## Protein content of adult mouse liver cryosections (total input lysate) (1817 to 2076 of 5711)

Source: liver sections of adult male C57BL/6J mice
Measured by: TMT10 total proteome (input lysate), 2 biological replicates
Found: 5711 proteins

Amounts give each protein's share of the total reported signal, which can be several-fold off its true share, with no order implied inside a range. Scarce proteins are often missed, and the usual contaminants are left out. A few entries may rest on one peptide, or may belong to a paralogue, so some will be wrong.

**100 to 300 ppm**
gene	name
Acaa1b	3-ketoacyl-CoA thiolase B, peroxisomal
Add3	Gamma-adducin
Akr1b1	Aldo-keto reductase family 1 member B1
Alg2	Alpha-1,3/1,6-mannosyltransferase ALG2
Bco2	Beta,beta-carotene 9',10'-oxygenase
Bzw2	eIF5-mimic protein 1
Ces1e	Carboxylic ester hydrolase
Cox6a2	Cytochrome c oxidase subunit 6A2, mitochondrial
Cox7c	Cytochrome c oxidase subunit 7C, mitochondrial
Ctr9	RNA polymerase-associated protein CTR9 homolog
Eif1a	Eif1a protein
Enpp1	Ectonucleotide pyrophosphatase/phosphodiesterase 1, isoform CRA_a
Golga3	Golgin subfamily A member 3
Grin2a	Glutamate receptor ionotropic, NMDA 2A
Ilf3	Interleukin enhancer-binding factor 3
Mecp2	Methyl-CpG-binding protein 2
Mfsd1	Lysosomal dipeptide transporter MFSD1
Nceh1	Neutral cholesterol ester hydrolase 1
Paqr9	Membrane progesterone receptor epsilon
Pgam2	Phosphoglycerate mutase 2
Ppm1f	Protein phosphatase 1F
Prkacb	cAMP-dependent protein kinase catalytic subunit beta
Rab3gap1	Rab3 GTPase-activating protein catalytic subunit
Rbp1	Retinol-binding protein 1
Rps15	40S ribosomal protein S15
Slc22a1	Solute carrier family 22 member 1
Spcs1	Signal peptidase complex subunit 1
Ssrp1	FACT complex subunit SSRP1
Stom	Stomatin
Tbrg4	FAST kinase domain-containing protein 4
Thoc1	THO complex subunit 1
Tnni3	Troponin I, cardiac muscle
Usp4	Ubiquitin carboxyl-terminal hydrolase 4

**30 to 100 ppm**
gene_name	description
Abcb8	Mitochondrial potassium channel ATP-binding subunit
Acad12	Acyl-Coenzyme A dehydrogenase family, member 12
Acat3	Acetyl-Coenzyme A acetyltransferase 3
Acot9	Acyl-coenzyme A thioesterase 9, mitochondrial
Acp6	Lysophosphatidic acid phosphatase type 6
Acsl4	Long-chain-fatty-acid--CoA ligase 4
Adam23	Disintegrin and metalloproteinase domain-containing protein 23
Adck5	Uncharacterized aarF domain-containing protein kinase 5
Ahctf1	Protein ELYS
Ahsg	Alpha-2-HS-glycoprotein
Akap1	A-kinase anchor protein 1, mitochondrial
Akap12	A-kinase anchor protein 12
Akap9	A-kinase anchor protein 9
Aldoa	Fructose-bisphosphate aldolase A
Amfr	E3 ubiquitin-protein ligase AMFR
Ano10	Anoctamin-10
Anxa3	Annexin A3
Api5	Apoptosis inhibitor 5
Aqp1	Aquaporin-1
Arfgap3	ADP-ribosylation factor GTPase-activating protein 3
Arglu1	Arginine and glutamate-rich protein 1
Arih1	E3 ubiquitin-protein ligase ARIH1
Armc1	Armadillo repeat-containing protein 1
Astn2	Astrotactin-2
Atad1	Outer mitochondrial transmembrane helix translocase
Atg16l1	Autophagy-related protein 16-1
Atg2b	Autophagy-related protein 2 homolog B
Atg7	Ubiquitin-like modifier-activating enzyme ATG7
Atp5mf	ATP synthase F(0) complex subunit f, mitochondrial
Baiap2	Brain-specific angiogenesis inhibitor 1-associated protein 2
Bcan	Brevican core protein
Bltp3b	Bridge-like lipid transfer protein family member 3B
Bnip1	Vesicle transport protein SEC20
Ca1	Carbonic anhydrase 1
Ca8	Carbonic anhydrase-related protein
Casp8	Caspase-8
Ccdc25	Coiled-coil domain containing 25
Cd44	CD44 antigen
Cdc42	Cell division control protein 42 homolog
Cdipt	CDP-diacylglycerol--inositol 3-phosphatidyltransferase
Cenpv	Centromere protein V
Chordc1	Cysteine and histidine-rich domain-containing protein 1
Cisd1	CDGSH iron-sulfur domain-containing protein 1
Clpb	Caseinolytic peptidase B protein homolog
Cnpy2	Protein canopy homolog 2
Cotl1	Coactosin-like protein
Cpped1	Serine/threonine-protein phosphatase CPPED1
Cpt1b	Carnitine O-palmitoyltransferase 1, muscle isoform
Cr1l	Complement component receptor 1-like protein
Cryzl2	Quinone oxidoreductase-like protein 2
Ctsf	Cathepsin F
Cyp2c39	Cytochrome P450 2C39
Cyp3a25	Cytochrome P450 3A25
Cyp4f15	Cyp4f15 protein
D3YYL7	Protein Gm10126
Ddit4l	DNA damage-inducible transcript 4-like protein
Ddx17	DEAD (Asp-Glu-Ala-Asp) box polypeptide 17, isoform CRA_a
Ddx23	MCG18410, isoform CRA_a
Dennd4c	DENN domain-containing protein 4C
Dennd5b	DENN domain-containing protein 5B
Dhtkd1	2-oxoadipate dehydrogenase complex component E1
Drg2	Developmentally-regulated GTP-binding protein 2
Ebp	3-beta-hydroxysteroid-Delta(8),Delta(7)-isomerase
Edc4	Enhancer of mRNA-decapping protein 4
Eif2b2	Translation initiation factor eIF2B subunit beta
Eif3f	Eukaryotic translation initiation factor 3 subunit F
Eif3m	Eukaryotic translation initiation factor 3 subunit M
Eif4h	Eukaryotic translation initiation factor 4H
Elp1	Elongator complex protein 1
Eng	Endoglin
Enpp6	Ectonucleotide pyrophosphatase/phosphodiesterase family member 6
Eps15l1	Epidermal growth factor receptor substrate 15-like 1
Exoc2	Exocyst complex component 2
Exoc4	Exocyst complex component 4
Exoc5	Exocyst complex component 5
F6SVV1	Protein Gm9493
Fads1	Acyl-CoA (8-3)-desaturase
Fahd2a	Oxaloacetate tautomerase Fahd2a, mitochondrial
Fam234a	Protein FAM234A
Farp1	FERM, ARHGEF and pleckstrin domain-containing protein 1
Fbxw11	F-box/WD repeat-containing protein 11
Fcho2	F-BAR domain only protein 2
Fermt3	Fermitin family homolog 3
Fkbp5	FK506 binding protein 5
Fmo4	Dimethylaniline monooxygenase [N-oxide-forming] 4
Fn3krp	Ketosamine-3-kinase
Gak	Cyclin-G-associated kinase
Galk2	N-acetylgalactosamine kinase
Ganc	Neutral alpha-glucosidase C
Gfm2	Ribosome-releasing factor 2, mitochondrial
Glrx3	Glutaredoxin-3
Gns	N-acetylglucosamine-6-sulfatase
Gopc	Golgi-associated PDZ and coiled-coil motif-containing protein
Gpx4	Phospholipid hydroperoxide glutathione peroxidase, mitochondrial
H1-1	Histone H1.1
Hdgfl2	Hepatoma-derived growth factor-related protein 2
Hint2	Histidine triad nucleotide binding protein 2
Hist2h4	Histone H4
Iah1	Isoamyl acetate-hydrolyzing esterase 1 homolog
Ido2	Indoleamine 2,3-dioxygenase 2
Ik	Protein Red
Inhca	Protein 1300017J02Rik
Inpp5b	Type II inositol 1,4,5-trisphosphate 5-phosphatase
Insr	Insulin receptor
Isoc2a	Isochorismatase domain-containing protein 2A
Katna1	Katanin p60 ATPase-containing subunit A1
Khdrbs1	KH domain-containing, RNA-binding, signal transduction-associated protein 1
Kif5a	Kinesin heavy chain isoform 5A
Lama1	Laminin subunit alpha-1
Llgl2	LLGL scribble cell polarity complex component 2
Lpcat3	Lysophospholipid acyltransferase 5
Lpin1	Phosphatidate phosphatase LPIN1
Ltn1	E3 ubiquitin-protein ligase listerin
Map2k1	Dual specificity mitogen-activated protein kinase kinase 1
Mat2b	Methionine adenosyltransferase 2 subunit beta
Memo1	Protein MEMO1
Mgll	Monoglyceride lipase
Mmaa	Methylmalonic aciduria type A homolog, mitochondrial
Mrpl45	Large ribosomal subunit protein mL45
Mtco2	Cytochrome c oxidase subunit 2
Mvd	Diphosphomevalonate decarboxylase
Myg1	UPF0160 protein MYG1, mitochondrial
Nadsyn1	Glutamine-dependent NAD(+) synthetase
Nagk	N-acetyl-D-glucosamine kinase
Nars2	Asparaginyl-tRNA synthetase
Nbas	Protein Nbas
Ndufs7	NADH dehydrogenase [ubiquinone] iron-sulfur protein 7, mitochondrial
Ndufv3	NADH dehydrogenase [ubiquinone] flavoprotein 3, mitochondrial
Nhlrc3	NHL repeat-containing protein 3
Nlrx1	NLR family member X1
Nt5c2	Cytosolic purine 5'-nucleotidase
Nup133	Nuclear pore complex protein Nup133
Ogt	UDP-N-acetylglucosamine--peptide N-acetylglucosaminyltransferase 110 kDa subunit
Osbp	Oxysterol-binding protein 1
Oxsr1	Serine/threonine-protein kinase OSR1
Paf1	RNA polymerase II-associated factor 1 homolog
Parp9	Protein mono-ADP-ribosyltransferase PARP9
Pdcd11	Protein RRP5 homolog
Pdcd4	Programmed cell death protein 4
Phldb2	Pleckstrin homology-like domain family B member 2
Plcb3	1-phosphatidylinositol 4,5-bisphosphate phosphodiesterase beta-3
Plscr1	Phospholipid scramblase 1
Pnpo	Pyridoxine-5'-phosphate oxidase
Ppcs	Phosphopantothenate--cysteine ligase
Prmt1	Protein arginine N-methyltransferase 1
Prosc	Proline synthase co-transcribed bacterial homolog protein
Prpf4	PRP4 pre-mRNA processing factor 4 homolog (Yeast)
Prps1l3	Protein Prps1l3
Prpsap2	Phosphoribosyl pyrophosphate synthase-associated protein 2
Psma2	Proteasome subunit alpha type-2
Psmb3	Proteasome subunit beta type
Ptpn23	Tyrosine-protein phosphatase non-receptor type 23
Ptpn9	Tyrosine-protein phosphatase non-receptor type 9
Ptprd	Receptor-type tyrosine-protein phosphatase delta
Rab32	RAB32, member RAS oncogene family
Rab6a	Ras-related protein Rab-6A
Rab8b	Ras-related protein Rab-8B
Rala	Ras-related protein Ral-A
Ralgapb	Ral GTPase-activating protein subunit beta
Ran	GTP-binding nuclear protein Ran
Rasgrf1	RAS protein-specific guanine nucleotide-releasing factor 1
Rassf8	Ras association domain-containing protein 8
Rbm14	RNA-binding protein 14
Rbm28	RNA-binding protein 28
Rer1	Protein RER1
Rmdn2	Regulator of microtubule dynamics protein 2
Rnf123	E3 ubiquitin-protein ligase RNF123
Rpl22	Large ribosomal subunit protein eL22
Rps11	Small ribosomal subunit protein uS17
Rps25	Small ribosomal subunit protein eS25
Rps27l	40S ribosomal protein S27
Rptor	Regulatory-associated protein of mTOR
Rrp12	RRP12-like protein
Sae1	SUMO-activating enzyme subunit 1
Samd9l	Sterile alpha motif domain-containing protein 9-like
Scamp1	Secretory carrier membrane protein 1
Scyl2	SCY1-like protein 2
Sdc4	Syndecan-4
Sel1l	Protein sel-1 homolog 1
Serpinb1a	Leukocyte elastase inhibitor A
Serpind1	Heparin cofactor 2
Serping1	Plasma protease C1 inhibitor
Sfxn3	Sideroflexin-3
Sgip1	SH3-containing GRB2-like protein 3-interacting protein 1
Shisa6	Protein shisa-6
Skt	Sickle tail protein
Slc7a14	Solute carrier family 7 member 14
Snrpa	U1 small nuclear ribonucleoprotein A
Snx27	Sorting nexin-27
Spg20	Spartin
Srgap3	SLIT-ROBO Rho GTPase-activating protein 3
Steap3	Metalloreductase STEAP3
Stk38	Serine/threonine-protein kinase 38
Stx4	Syntaxin-4
Sugt1	Protein SGT1 homolog
Supt6h	Transcription elongation factor SPT6
Tbc1d17	TBC1 domain family member 17
Tbcel	Tubulin-specific chaperone cofactor E-like protein
Them4	Acyl-coenzyme A thioesterase THEM4
Tmlhe	Trimethyllysine dioxygenase, mitochondrial
Tmx3	Protein disulfide-isomerase TMX3
Togaram1	TOG array regulator of axonemal microtubules protein 1
Trnt1	CCA tRNA nucleotidyltransferase 1, mitochondrial
Ttpa	Alpha-tocopherol transfer protein
Ttyh2	Protein tweety homolog 2
Ubap2l	Ubiquitin-associated protein 2-like
Ube2o	(E3-independent) E2 ubiquitin-conjugating enzyme UBE2O
Ube2v1	Ubiquitin-conjugating enzyme E2 variant 1
Ube4a	Ubiquitin conjugation factor E4 A
Ube4b	Ubiquitin conjugation factor E4 B
Ufsp2	Ufm1-specific protease 2
Ugt1a5	UDP-glucuronosyltransferase
Unc45a	Protein unc-45 homolog A
Upf2	Regulator of nonsense transcripts 2
Vamp7	Vesicle-associated membrane protein 7
Vps18	Vacuolar protein sorting-associated protein 18 homolog
Vps36	Vacuolar protein sorting 36 (Yeast)
Vps52	Vacuolar protein sorting-associated protein 52 homolog
Wdr11	Bromodomain and WD repeat domain containing 2, isoform CRA_a
Wdr44	WD repeat-containing protein 44
Xpnpep3	Xaa-Pro aminopeptidase 3
Xrcc1	DNA repair protein XRCC1
Yme1l1	ATP-dependent zinc metalloprotease YME1L1
Ythdc1	YTH domain-containing protein 1
Ywhab	14-3-3 protein beta/alpha
Ywhaq	14-3-3 protein theta
Znfx1	NFX1-type zinc finger-containing protein 1